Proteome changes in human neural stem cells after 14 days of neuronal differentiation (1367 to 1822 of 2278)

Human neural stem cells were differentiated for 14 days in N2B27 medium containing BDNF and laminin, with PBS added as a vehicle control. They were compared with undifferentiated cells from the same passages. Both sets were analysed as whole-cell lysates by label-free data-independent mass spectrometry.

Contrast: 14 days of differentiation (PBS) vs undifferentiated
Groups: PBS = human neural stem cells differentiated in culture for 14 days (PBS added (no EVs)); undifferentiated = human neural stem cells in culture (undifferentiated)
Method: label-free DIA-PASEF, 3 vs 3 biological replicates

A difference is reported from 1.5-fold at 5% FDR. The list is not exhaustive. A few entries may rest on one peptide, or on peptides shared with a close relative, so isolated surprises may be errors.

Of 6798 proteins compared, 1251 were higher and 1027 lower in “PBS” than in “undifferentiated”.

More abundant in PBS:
CERS1 [P27544]	2-fold, 3/3 agree
CPEB4/CPEB2 [Q17RY0]	2-fold, 3/3 agree
BRAF [P15056]	1.9-fold, 3/3 agree
PEX11B [O96011]	1.9-fold, 3/3 agree
ARHGEF12 [Q9NZN5]	1.9-fold, 3/3 agree
MT-ND3 [P03897]	1.9-fold, 3/3 agree
TSPYL4 [Q9UJ04]	1.9-fold, 3/3 agree
TPD52 [P55327]	1.9-fold, 3/3 agree
STX6 [O43752]	1.9-fold, 3/3 agree
GPHN [Q9NQX3]	1.9-fold, 3/3 agree
PPP1R37 [O75864]	1.9-fold, 2/2 agree
HPCAL1 [P37235]	1.9-fold, 3/3 agree
SLC38A1 [Q9H2H9]	1.9-fold, 3/3 agree
RAB4B [P61018]	1.9-fold, 3/3 agree
TMEM147 [Q9BVK8]	1.9-fold, 3/3 agree
PIP4P2 [Q8N4L2]	1.9-fold, 3/3 agree
COX6C [P09669]	1.9-fold, 3/3 agree
OXCT1 [P55809]	1.9-fold, 3/3 agree
PIP4K2A [P48426]	1.9-fold, 3/3 agree
DDAH2 [O95865]	1.9-fold, 3/3 agree
EXOC8 [Q8IYI6]	1.9-fold, 3/3 agree
RALGAPA1 [Q6GYQ0]	1.9-fold, 3/3 agree
DNAJC5 [Q9H3Z4]	1.9-fold, 3/3 agree
NACAD [O15069]	1.9-fold, 3/3 agree
RAPGEF1 [Q13905]	1.9-fold, 3/3 agree
KBTBD4 [Q9NVX7]	1.9-fold, 3/3 agree
TSPAN6 [O43657]	1.9-fold, 3/3 agree
TMX4 [Q9H1E5]	1.9-fold, 3/3 agree
PTGIS [Q16647]	1.9-fold, 2/2 agree
STOML1 [Q9UBI4]	1.9-fold, 3/3 agree
UNK [Q9C0B0]	1.9-fold, 3/3 agree
KIF3A [Q9Y496]	1.9-fold, 3/3 agree
SLC35F1 [Q5T1Q4]	1.9-fold, 3/3 agree
SERINC1 [Q9NRX5]	1.9-fold, 3/3 agree
KATNB1 [Q9BVA0]	1.9-fold, 3/3 agree
GSK3B [P49841]	1.9-fold, 3/3 agree
MAPK8 [P45983]	1.9-fold, 3/3 agree
PCBP4 [P57723]	1.9-fold, 3/3 agree
CLU [P10909]	1.9-fold, 3/3 agree
SLC16A1 [P53985]	1.9-fold, 3/3 agree
PRKAR2A [P13861]	1.9-fold, 3/3 agree
MOB3A [Q96BX8]	1.9-fold, 3/3 agree
GUK1 [Q16774]	1.9-fold, 3/3 agree
TAOK2 [Q9UL54]	1.9-fold, 3/3 agree
TP53RK [Q96S44]	1.9-fold, 3/3 agree
MMP15 [P51511]	1.9-fold, 3/3 agree
GMIP [Q9P107]	1.9-fold, 3/3 agree
MOB2 [Q70IA6]	1.9-fold, 3/3 agree
PFKM [P08237]	1.9-fold, 3/3 agree
NIPSNAP1 [Q9BPW8]	1.9-fold, 3/3 agree
CTSB [P07858]	1.9-fold, 3/3 agree
CCDC88A [Q3V6T2]	1.9-fold, 3/3 agree
KIAA0930 [Q6ICG6]	1.9-fold, 3/3 agree
PRXL2B [Q8TBF2]	1.9-fold, 3/3 agree
KIDINS220 [Q9ULH0]	1.9-fold, 3/3 agree
TOM1L2 [Q6ZVM7]	1.9-fold, 3/3 agree
MEIS3P1/MEIS3P2/MEIS3 [A6NDR6]	1.9-fold, 3/3 agree
RGMA [Q96B86]	1.9-fold, 3/3 agree
MPZL1 [O95297]	1.9-fold, 3/3 agree
GAB1 [Q13480]	1.9-fold, 3/3 agree
ATRN [O75882]	1.9-fold, 3/3 agree
HDAC5 [Q9UQL6]	1.9-fold, 3/3 agree
HEATR5B [Q9P2D3]	1.9-fold, 3/3 agree
RFTN2 [Q52LD8]	1.9-fold, 3/3 agree
PPP6R2 [O75170]	1.9-fold, 3/3 agree
CD47 [Q08722]	1.9-fold, 3/3 agree
DAB2IP [Q5VWQ8]	1.9-fold, 3/3 agree
DACH1 [Q9UI36]	1.9-fold, 3/3 agree
CYRIA [Q9H0Q0]	1.9-fold, 3/3 agree
EPM2AIP1 [Q7L775]	1.9-fold, 3/3 agree
MEAK7 [Q6P9B6]	1.9-fold, 3/3 agree
ISCA1 [Q9BUE6]	1.9-fold, 3/3 agree
GOT1 [P17174]	1.9-fold, 3/3 agree
GATM [P50440]	1.9-fold, 3/3 agree
BDH2 [Q9BUT1]	1.9-fold, 3/3 agree
DNAJB2 [P25686]	1.9-fold, 3/3 agree
KCTD12 [Q96CX2]	1.9-fold, 3/3 agree
BPNT1 [O95861]	1.9-fold, 3/3 agree
ZSCAN18 [Q8TBC5]	1.9-fold, 3/3 agree
ABL1 [P00519]	1.9-fold, 3/3 agree
ALDH6A1 [Q02252]	1.9-fold, 3/3 agree
EIPR1 [Q53HC9]	1.9-fold, 3/3 agree
RBM23 [Q86U06]	1.9-fold, 3/3 agree
DCTN3 [O75935]	1.9-fold, 3/3 agree
CNIH1 [O95406]	1.9-fold, 3/3 agree
PPM1E [Q8WY54]	1.9-fold, 3/3 agree
NIPA1 [Q7RTP0]	1.9-fold, 3/3 agree
ACVR2B [Q13705]	1.9-fold, 3/3 agree
ATP6V1D [Q9Y5K8]	1.9-fold, 3/3 agree
PDXP [Q96GD0]	1.8-fold, 3/3 agree
PAFAH1B3 [Q15102]	1.8-fold, 3/3 agree
PDCD6IP [Q8WUM4]	1.8-fold, 3/3 agree
SH3BGRL2 [Q9UJC5]	1.8-fold, 3/3 agree
TMEM132A [Q24JP5]	1.8-fold, 3/3 agree
KLC2 [Q9H0B6]	1.8-fold, 3/3 agree
MAP1B [P46821]	1.8-fold, 3/3 agree
TMLHE [Q9NVH6]	1.8-fold, 3/3 agree
TMED8 [Q6PL24]	1.8-fold, 3/3 agree
PTPRA [P18433]	1.8-fold, 3/3 agree
ZFTA [C9JLR9]	1.8-fold, 3/3 agree
PAM [P19021]	1.8-fold, 3/3 agree
APC2 [O95996]	1.8-fold, 3/3 agree
PLEKHA1 [Q9HB21]	1.8-fold, 3/3 agree
PIK3C2B [O00750]	1.8-fold, 3/3 agree
ATP6V1C1 [P21283]	1.8-fold, 3/3 agree
GMPR2 [Q9P2T1]	1.8-fold, 3/3 agree
SPTAN1 [Q13813]	1.8-fold, 3/3 agree
SLC19A1 [P41440]	1.8-fold, 2/2 agree
GPSM2 [P81274]	1.8-fold, 3/3 agree
MYO6 [Q9UM54]	1.8-fold, 3/3 agree
CDC42BPB [Q9Y5S2]	1.8-fold, 3/3 agree
P4HTM [Q9NXG6]	1.8-fold, 3/3 agree
PTGFRN [Q9P2B2]	1.8-fold, 3/3 agree
DPYSL5 [Q9BPU6]	1.8-fold, 3/3 agree
PTGR3 [Q8N4Q0]	1.8-fold, 3/3 agree
VPS8 [Q8N3P4]	1.8-fold, 3/3 agree
CRBN [Q96SW2]	1.8-fold, 3/3 agree
PSAP [P07602]	1.8-fold, 3/3 agree
AP2M1 [Q96CW1]	1.8-fold, 3/3 agree
RBSN [Q9H1K0]	1.8-fold, 3/3 agree
LRP2 [P98164]	1.8-fold, 3/3 agree
ABTB3 [A6QL63]	1.8-fold, 3/3 agree
NECTIN1 [Q15223]	1.8-fold, 3/3 agree
PCCA [P05165]	1.8-fold, 3/3 agree
MACROD1 [Q9BQ69]	1.8-fold, 3/3 agree
PPP3CC [P48454]	1.8-fold, 3/3 agree
STRBP [Q96SI9]	1.8-fold, 3/3 agree
PCDHB2 [Q9Y5E7]	1.8-fold, 3/3 agree
PDCD4 [Q53EL6]	1.8-fold, 3/3 agree
MARCKS [P29966]	1.8-fold, 3/3 agree
TUBA4A [P68366]	1.8-fold, 3/3 agree
PRR36 [Q9H6K5]	1.8-fold, 3/3 agree
MAP4K4 [O95819]	1.8-fold, 3/3 agree
CLCN7 [P51798]	1.8-fold, 3/3 agree
ARRB2 [P32121]	1.8-fold, 3/3 agree
COQ6 [Q9Y2Z9]	1.8-fold, 3/3 agree
SLC30A7 [Q8NEW0]	1.8-fold, 3/3 agree
PSD3 [Q9NYI0]	1.8-fold, 3/3 agree
DYNC1LI2 [O43237]	1.8-fold, 3/3 agree
B4GALNT1 [Q00973]	1.8-fold, 3/3 agree
WDFY3 [Q8IZQ1]	1.8-fold, 3/3 agree
MYEF2 [Q9P2K5]	1.8-fold, 3/3 agree
CEP41 [Q9BYV8]	1.8-fold, 3/3 agree
HNRNPUL2 [Q1KMD3]	1.8-fold, 3/3 agree
APP [P05067]	1.8-fold, 3/3 agree
SEC11C [Q9BY50]	1.8-fold, 3/3 agree
NAPG [Q99747]	1.8-fold, 3/3 agree
EFR3B [Q9Y2G0]	1.8-fold, 3/3 agree
ALDH4A1 [P30038]	1.8-fold, 3/3 agree
INPP4A [Q96PE3]	1.8-fold, 3/3 agree
RAB33A [Q14088]	1.8-fold, 3/3 agree
RALGAPA2 [Q2PPJ7]	1.8-fold, 3/3 agree
WNK3 [Q9BYP7]	1.8-fold, 3/3 agree
MANBA [O00462]	1.8-fold, 3/3 agree
BSCL2 [Q96G97]	1.8-fold, 3/3 agree
TRIM4 [Q9C037]	1.8-fold, 3/3 agree
SVBP [Q8N300]	1.8-fold, 3/3 agree
BCAM [P50895]	1.8-fold, 3/3 agree
NKX6-1 [P78426]	1.8-fold, 3/3 agree
LRIG2 [O94898]	1.8-fold, 3/3 agree
TIMM29 [Q9BSF4]	1.8-fold, 3/3 agree
ACP2 [P11117]	1.8-fold, 3/3 agree
CNTN4 [Q8IWV2]	1.8-fold, 3/3 agree
ASRGL1 [Q7L266]	1.8-fold, 3/3 agree
AGO1 [Q9UL18]	1.8-fold, 3/3 agree
ARG2 [P78540]	1.8-fold, 3/3 agree
RUSF1 [Q96GQ5]	1.8-fold, 3/3 agree
POLR2M [Q6EEV4]	1.8-fold, 3/3 agree
LLGL1 [Q15334]	1.8-fold, 3/3 agree
PTMS [P20962]	1.8-fold, 3/3 agree
PACS1 [Q6VY07]	1.8-fold, 3/3 agree
COX17 [Q14061]	1.8-fold, 3/3 agree
DLG3 [Q92796]	1.8-fold, 3/3 agree
ZNF8 [P17098]	1.8-fold, 3/3 agree
AUH [Q13825]	1.8-fold, 3/3 agree
LNPK [Q9C0E8]	1.8-fold, 3/3 agree
DYNC2H1 [Q8NCM8]	1.8-fold, 3/3 agree
DCTN1 [Q14203]	1.8-fold, 3/3 agree
TBC1D7 [Q9P0N9]	1.8-fold, 3/3 agree
ANKRD13A [Q8IZ07]	1.8-fold, 3/3 agree
CYFIP2 [Q96F07]	1.8-fold, 3/3 agree
CAB39L [Q9H9S4]	1.8-fold, 3/3 agree
RNMT [O43148]	1.8-fold, 3/3 agree
RICTOR [Q6R327]	1.8-fold, 3/3 agree
CASTOR2 [A6NHX0]	1.8-fold, 3/3 agree
XPR1 [Q9UBH6]	1.8-fold, 3/3 agree
GPRC5B [Q9NZH0]	1.8-fold, 3/3 agree
PDPK1 [O15530]	1.8-fold, 3/3 agree
AGA [P20933]	1.8-fold, 3/3 agree
KPNA5 [O15131]	1.8-fold, 3/3 agree
LIPE [Q05469]	1.8-fold, 3/3 agree
CAMSAP2 [Q08AD1]	1.8-fold, 3/3 agree
NIPSNAP2 [O75323]	1.8-fold, 3/3 agree
DCTN2 [Q13561]	1.8-fold, 3/3 agree
RAP2C [Q9Y3L5]	1.8-fold, 3/3 agree
GRIPAP1 [Q4V328]	1.8-fold, 3/3 agree
SAMHD1 [Q9Y3Z3]	1.7-fold, 3/3 agree
PLSCR3 [Q9NRY6]	1.7-fold, 3/3 agree
PAFAH1B2 [P68402]	1.7-fold, 3/3 agree
PLBD2 [Q8NHP8]	1.7-fold, 3/3 agree
ATG2B [Q96BY7]	1.7-fold, 3/3 agree
MAP2K6 [P52564]	1.7-fold, 3/3 agree
NUDT14 [O95848]	1.7-fold, 3/3 agree
MINDY3 [Q9H8M7]	1.7-fold, 3/3 agree
ARHGAP35 [Q9NRY4]	1.7-fold, 3/3 agree
SHROOM2 [Q13796]	1.7-fold, 3/3 agree
ACO2 [Q99798]	1.7-fold, 3/3 agree
GSK3A [P49840]	1.7-fold, 3/3 agree
SLC17A5 [Q9NRA2]	1.7-fold, 2/2 agree
SLC9A6 [Q92581]	1.7-fold, 3/3 agree
GSTM2 [P28161]	1.7-fold, 3/3 agree
IDS [P22304]	1.7-fold, 3/3 agree
DVL1/DVL1P1 [O14640]	1.7-fold, 3/3 agree
BCAS3 [Q9H6U6]	1.7-fold, 3/3 agree
ZNF316 [A6NFI3]	1.7-fold, 3/3 agree
RMC1 [Q96DM3]	1.7-fold, 3/3 agree
SUCLA2 [Q9P2R7]	1.7-fold, 3/3 agree
GAB2 [Q9UQC2]	1.7-fold, 3/3 agree
NAV2 [Q8IVL1]	1.7-fold, 3/3 agree
NOL4L [Q96MY1]	1.7-fold, 3/3 agree
DYNC1I2 [Q13409]	1.7-fold, 3/3 agree
PPM1A [P35813]	1.7-fold, 3/3 agree
DPYSL2 [Q16555]	1.7-fold, 3/3 agree
RDH13 [Q8NBN7]	1.7-fold, 3/3 agree
PRKACB [P22694]	1.7-fold, 3/3 agree
DHRS11 [Q6UWP2]	1.7-fold, 3/3 agree
GET1 [O00258]	1.7-fold, 3/3 agree
ELFN1 [P0C7U0]	1.7-fold, 3/3 agree

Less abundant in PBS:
DNTTIP1 [Q9H147]	1.8-fold, 2/2 agree
RPL7 [P18124]	1.8-fold, 3/3 agree
C8orf33 [Q9H7E9]	1.8-fold, 3/3 agree
TFB2M [Q9H5Q4]	1.8-fold, 3/3 agree
MAT2A [P31153]	1.8-fold, 3/3 agree
DNAJC3 [Q13217]	1.8-fold, 3/3 agree
CBFB [Q13951]	1.8-fold, 3/3 agree
SYF2 [O95926]	1.8-fold, 3/3 agree
PARP1 [P09874]	1.8-fold, 3/3 agree
CBS [P35520]	1.8-fold, 3/3 agree
PRIM2 [P49643]	1.8-fold, 3/3 agree
TSR1 [Q2NL82]	1.8-fold, 3/3 agree
SCAF11 [Q99590]	1.8-fold, 3/3 agree
CAPNS1 [P04632]	1.8-fold, 3/3 agree
TRIM5 [Q9C035]	1.8-fold, 3/3 agree
PPP2R3A [Q06190]	1.8-fold, 3/3 agree
EIF5A [P63241]	1.8-fold, 3/3 agree
SH3PXD2B [A1X283]	1.8-fold, 3/3 agree
BOLA3 [Q53S33]	1.8-fold, 3/3 agree
ERCC6L [Q2NKX8]	1.8-fold, 3/3 agree
NCAPG [Q9BPX3]	1.8-fold, 3/3 agree
NOC2L [Q9Y3T9]	1.8-fold, 3/3 agree
TMEM231 [Q9H6L2]	1.8-fold, 3/3 agree
MAP3K20 [Q9NYL2]	1.8-fold, 3/3 agree
MPDU1 [O75352]	1.8-fold, 3/3 agree
NCAPD3 [P42695]	1.8-fold, 3/3 agree
NAA50 [Q9GZZ1]	1.8-fold, 3/3 agree
SDF4 [Q9BRK5]	1.8-fold, 3/3 agree
DCTD [P32321]	1.8-fold, 3/3 agree
MAN1A2 [O60476]	1.8-fold, 3/3 agree
RNF213 [Q63HN8]	1.7-fold, 3/3 agree
ESF1 [Q9H501]	1.7-fold, 3/3 agree
LRRC59 [Q96AG4]	1.7-fold, 3/3 agree
SRP14 [P37108]	1.7-fold, 3/3 agree
POLA2 [Q14181]	1.7-fold, 3/3 agree
CCDC47 [Q96A33]	1.7-fold, 3/3 agree
ABCE1 [P61221]	1.7-fold, 3/3 agree
IPO8 [O15397]	1.7-fold, 3/3 agree
CDC26 [Q8NHZ8]	1.7-fold, 3/3 agree
DDX19A [Q9NUU7]	1.7-fold, 2/2 agree
GREB1L [Q9C091]	1.7-fold, 2/2 agree
PCGF6 [Q9BYE7]	1.7-fold, 3/3 agree
RPL34 [P49207]	1.7-fold, 3/3 agree
TRMT6 [Q9UJA5]	1.7-fold, 3/3 agree
SLC30A6 [Q6NXT4]	1.7-fold, 3/3 agree
GRWD1 [Q9BQ67]	1.7-fold, 3/3 agree
VAMP3 [Q15836]	1.7-fold, 3/3 agree
UBE2A [P49459]	1.7-fold, 3/3 agree
DNAAF5 [Q86Y56]	1.7-fold, 3/3 agree
BCL10 [O95999]	1.7-fold, 3/3 agree
RAB31 [Q13636]	1.7-fold, 3/3 agree
COL6A2 [P12110]	1.7-fold, 3/3 agree
GINS4 [Q9BRT9]	1.7-fold, 3/3 agree
RRP12 [Q5JTH9]	1.7-fold, 3/3 agree
RP9 [Q8TA86]	1.7-fold, 3/3 agree
POLR1G [O15446]	1.7-fold, 3/3 agree
RPL29 [P47914]	1.7-fold, 3/3 agree
EEF2 [P13639]	1.7-fold, 3/3 agree
AACS [Q86V21]	1.7-fold, 3/3 agree
GMNN [O75496]	1.7-fold, 3/3 agree
TOR1AIP2 [Q8NFQ8]	1.7-fold, 3/3 agree
RFC2 [P35250]	1.7-fold, 3/3 agree
MYO1E [Q12965]	1.7-fold, 3/3 agree
KIF20B [Q96Q89]	1.7-fold, 3/3 agree
COL4A1 [P02462]	1.7-fold, 3/3 agree
PINX1 [Q96BK5]	1.7-fold, 3/3 agree
EFNB2 [P52799]	1.7-fold, 3/3 agree
FKBP5 [Q13451]	1.7-fold, 3/3 agree
COL11A1 [P12107]	1.7-fold, 3/3 agree
HINT1 [P49773]	1.7-fold, 3/3 agree
ALDOA [P04075]	1.7-fold, 3/3 agree
RPS4Y1 [P22090]	1.7-fold, 3/3 agree
PLSCR1 [O15162]	1.7-fold, 3/3 agree
RIPK1 [Q13546]	1.7-fold, 3/3 agree
TXNDC17 [Q9BRA2]	1.7-fold, 3/3 agree
NOL8 [Q76FK4]	1.7-fold, 3/3 agree
ZC3H15 [Q8WU90]	1.7-fold, 3/3 agree
NUP50 [Q9UKX7]	1.7-fold, 3/3 agree
AK6 [Q9Y3D8]	1.7-fold, 3/3 agree
YME1L1 [Q96TA2]	1.7-fold, 3/3 agree
PDIA6 [Q15084]	1.7-fold, 3/3 agree
SMC2 [O95347]	1.7-fold, 3/3 agree
POLD1 [P28340]	1.7-fold, 3/3 agree
ACLY [P53396]	1.7-fold, 3/3 agree
PARP2 [Q9UGN5]	1.7-fold, 3/3 agree
KCTD15 [Q96SI1]	1.7-fold, 3/3 agree
P4HB [P07237]	1.7-fold, 3/3 agree
ATG101 [Q9BSB4]	1.7-fold, 2/2 agree
NOL7 [Q9UMY1]	1.7-fold, 3/3 agree
OIP5 [O43482]	1.7-fold, 2/2 agree
ARL2BP [Q9Y2Y0]	1.7-fold, 3/3 agree
TMPO [P42166]	1.7-fold, 3/3 agree
TIMELESS [Q9UNS1]	1.7-fold, 3/3 agree
MRPL17 [Q9NRX2]	1.7-fold, 3/3 agree
PEF1 [Q9UBV8]	1.7-fold, 3/3 agree
PPP1R14B [Q96C90]	1.7-fold, 3/3 agree
RBM28 [Q9NW13]	1.7-fold, 3/3 agree
CAST [P20810]	1.7-fold, 3/3 agree
WDR12 [Q9GZL7]	1.7-fold, 3/3 agree
SALL2 [Q9Y467]	1.7-fold, 3/3 agree
NCBP2AS2 [Q69YL0]	1.7-fold, 3/3 agree
PRC1 [O43663]	1.7-fold, 3/3 agree
EXOSC5 [Q9NQT4]	1.7-fold, 3/3 agree
MYO9B [Q13459]	1.7-fold, 3/3 agree
MRPS30 [Q9NP92]	1.7-fold, 3/3 agree
FASN [P49327]	1.7-fold, 3/3 agree
HSPE1 [P61604]	1.7-fold, 3/3 agree
CUSTOS [Q96C57]	1.7-fold, 3/3 agree
EXT2 [Q93063]	1.7-fold, 3/3 agree
CALU [O43852]	1.7-fold, 3/3 agree
UBE2S [Q16763]	1.7-fold, 3/3 agree
TRMT61A [Q96FX7]	1.7-fold, 3/3 agree
SRFBP1 [Q8NEF9]	1.7-fold, 3/3 agree
CEP85 [Q6P2H3]	1.7-fold, 2/2 agree
ZBTB1 [Q9Y2K1]	1.7-fold, 3/3 agree
PLEKHG1 [Q9ULL1]	1.7-fold, 2/2 agree
RCL1 [Q9Y2P8]	1.7-fold, 3/3 agree
HMGA1 [P17096]	1.7-fold, 3/3 agree
FKBP9 [O95302]	1.7-fold, 3/3 agree
CHSY1 [Q86X52]	1.7-fold, 3/3 agree
FDPS [P14324]	1.7-fold, 3/3 agree
PRMT7 [Q9NVM4]	1.7-fold, 3/3 agree
RBM24/RBM38 [Q9BX46]	1.7-fold, 3/3 agree
TRIM26 [Q12899]	1.7-fold, 3/3 agree
NOC3L [Q8WTT2]	1.7-fold, 3/3 agree
UTP6 [Q9NYH9]	1.7-fold, 3/3 agree
SMIM12 [Q96EX1]	1.7-fold, 3/3 agree
RPL26 [P61254]	1.7-fold, 3/3 agree
MRPL23 [Q16540]	1.7-fold, 3/3 agree
BCAR1 [P56945]	1.7-fold, 3/3 agree
SMPD4 [Q9NXE4]	1.7-fold, 3/3 agree
GCLM [P48507]	1.7-fold, 3/3 agree
RPS3A [P61247]	1.7-fold, 3/3 agree
EMC7 [Q9NPA0]	1.7-fold, 3/3 agree
RACGAP1 [Q9H0H5]	1.7-fold, 3/3 agree
MRPL57 [Q9BQC6]	1.7-fold, 3/3 agree
POLE [Q07864]	1.7-fold, 3/3 agree
UGDH [O60701]	1.7-fold, 3/3 agree
MECR [Q9BV79]	1.7-fold, 3/3 agree
TTC4 [O95801]	1.7-fold, 3/3 agree
ZWILCH [Q9H900]	1.7-fold, 3/3 agree
ABT1 [Q9ULW3]	1.7-fold, 3/3 agree
NUDT1 [P36639]	1.7-fold, 3/3 agree
VRK1 [Q99986]	1.7-fold, 3/3 agree
TMEM43 [Q9BTV4]	1.7-fold, 3/3 agree
PTDSS1 [P48651]	1.7-fold, 3/3 agree
P4HA2 [O15460]	1.7-fold, 3/3 agree
RRP1B [Q14684]	1.7-fold, 3/3 agree
NFKB2 [Q00653]	1.7-fold, 3/3 agree
HDLBP [Q00341]	1.7-fold, 3/3 agree
RPL14 [P50914]	1.7-fold, 3/3 agree
PBXIP1 [Q96AQ6]	1.7-fold, 3/3 agree
UBAP2 [Q5T6F2]	1.7-fold, 3/3 agree
TACC1 [O75410]	1.7-fold, 3/3 agree
DHFR [P00374]	1.7-fold, 3/3 agree
WFIKKN1 [Q96NZ8]	1.6-fold, 2/2 agree
RPS15A [P62244]	1.6-fold, 3/3 agree
MAP7D3 [Q8IWC1]	1.6-fold, 2/2 agree
STAT1 [P42224]	1.6-fold, 3/3 agree
PPT2 [Q9UMR5]	1.6-fold, 3/3 agree
RPL18 [Q07020]	1.6-fold, 3/3 agree
HUS1 [O60921]	1.6-fold, 3/3 agree
SAAL1 [Q96ER3]	1.6-fold, 3/3 agree
ARFIP1 [P53367]	1.6-fold, 3/3 agree
RPS28 [P62857]	1.6-fold, 3/3 agree
MRPL50 [Q8N5N7]	1.6-fold, 3/3 agree
CDK2 [P24941]	1.6-fold, 3/3 agree
EIF2D [P41214]	1.6-fold, 3/3 agree
EXOSC4 [Q9NPD3]	1.6-fold, 3/3 agree
HABP4 [Q5JVS0]	1.6-fold, 3/3 agree
CENPF [P49454]	1.6-fold, 3/3 agree
LAP3 [P28838]	1.6-fold, 3/3 agree
DNAJB6 [O75190]	1.6-fold, 3/3 agree
PDIA4 [P13667]	1.6-fold, 3/3 agree
SERPING1 [P05155]	1.6-fold, 2/2 agree
TRPT1 [Q86TN4]	1.6-fold, 2/2 agree
CDC45 [O75419]	1.6-fold, 3/3 agree
AAGAB [Q6PD74]	1.6-fold, 3/3 agree
PFN1 [P07737]	1.6-fold, 3/3 agree
ZWINT [O95229]	1.6-fold, 2/2 agree
HSD17B7 [P56937]	1.6-fold, 3/3 agree
COL18A1 [P39060]	1.6-fold, 3/3 agree
SND1 [Q7KZF4]	1.6-fold, 3/3 agree
NSDHL [Q15738]	1.6-fold, 3/3 agree
MYOF [Q9NZM1]	1.6-fold, 3/3 agree
CALB1 [P05937]	1.6-fold, 3/3 agree
CDCA5 [Q96FF9]	1.6-fold, 2/2 agree
TMUB2 [Q71RG4]	1.6-fold, 3/3 agree
TMX2 [Q9Y320]	1.6-fold, 3/3 agree
PRDX6 [P30041]	1.6-fold, 3/3 agree
PABPC1 [P11940]	1.6-fold, 3/3 agree
SPOUT1 [Q5T280]	1.6-fold, 3/3 agree
SPAG5 [Q96R06]	1.6-fold, 3/3 agree
SMC4 [Q9NTJ3]	1.6-fold, 3/3 agree
MT-ND1 [P03886]	1.6-fold, 3/3 agree
RPL30 [P62888]	1.6-fold, 3/3 agree
HAUS7 [Q99871]	1.6-fold, 3/3 agree
POLR1C [O15160]	1.6-fold, 3/3 agree
SRPRB [Q9Y5M8]	1.6-fold, 3/3 agree
CCDC85C [A6NKD9]	1.6-fold, 3/3 agree
STK26 [Q9P289]	1.6-fold, 3/3 agree
TOE1 [Q96GM8]	1.6-fold, 3/3 agree
CTU2 [Q2VPK5]	1.6-fold, 3/3 agree
NTPCR [Q9BSD7]	1.6-fold, 3/3 agree
NOTCH3 [Q9UM47]	1.6-fold, 3/3 agree
TAX1BP3 [O14907]	1.6-fold, 3/3 agree
FASTKD2 [Q9NYY8]	1.6-fold, 3/3 agree
TLE4 [Q04727]	1.6-fold, 3/3 agree
STAT2 [P52630]	1.6-fold, 3/3 agree
EEF1A1/EEF1A1P5 [P68104]	1.6-fold, 3/3 agree
SIX5 [Q8N196]	1.6-fold, 3/3 agree
COPB1 [P53618]	1.6-fold, 3/3 agree
RNASEH2A [O75792]	1.6-fold, 3/3 agree
ADI1 [Q9BV57]	1.6-fold, 3/3 agree
FNBP1 [Q96RU3]	1.6-fold, 3/3 agree
GALNT2 [Q10471]	1.6-fold, 3/3 agree
GINS1 [Q14691]	1.6-fold, 3/3 agree
NACA [E9PAV3]	1.6-fold, 3/3 agree
DHX32 [Q7L7V1]	1.6-fold, 3/3 agree
NDC80 [O14777]	1.6-fold, 3/3 agree
NEPRO [Q6NW34]	1.6-fold, 3/3 agree
PPIB [P23284]	1.6-fold, 3/3 agree
PWP1 [Q13610]	1.6-fold, 3/3 agree
SF3B5 [Q9BWJ5]	1.6-fold, 3/3 agree
DHRS4 [Q9BTZ2]	1.6-fold, 3/3 agree
NAMPT [P43490]	1.6-fold, 3/3 agree
CBX2 [Q14781]	1.6-fold, 3/3 agree
RPS5 [P46782]	1.6-fold, 3/3 agree